hisJ, Periplasmic histidine-binding protein, Burkholderia cenocepacia [B4E7U8]

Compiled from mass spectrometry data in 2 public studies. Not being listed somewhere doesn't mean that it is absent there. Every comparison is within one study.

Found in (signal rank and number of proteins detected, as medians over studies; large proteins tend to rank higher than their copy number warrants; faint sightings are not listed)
- cultured cells  #380 of 1100 (2 studies, 53 to 720)

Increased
- pglL deletion vs wild type, in Burkholderia cenocepacia K56-2 whole cells grown in LB: 4.3-fold (n=5)
- OGC deletion vs wild type, in Burkholderia cenocepacia K56-2 whole cells grown in LB: 3.6-fold (n=5)
- pglL and OGC double deletion vs wild type, in Burkholderia cenocepacia K56-2 whole cells grown in LB: 4.3-fold (n=5)

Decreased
- pglL complemented vs pglL deletion, in Burkholderia cenocepacia K56-2 whole cells grown in LB: 2.7-fold (n=5)